**Dihydropteridine reductase (qdprb.1), Danio rerio**

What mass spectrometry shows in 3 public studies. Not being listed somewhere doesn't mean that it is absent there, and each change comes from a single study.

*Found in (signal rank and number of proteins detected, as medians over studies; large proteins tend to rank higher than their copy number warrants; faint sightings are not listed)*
* PAC2 cells [no. 2000 of 6400 (1 study)]
* sperm [no. 3000 of 4700 (1 study)]
* larva [no. 4100 of 6000 (1 study)]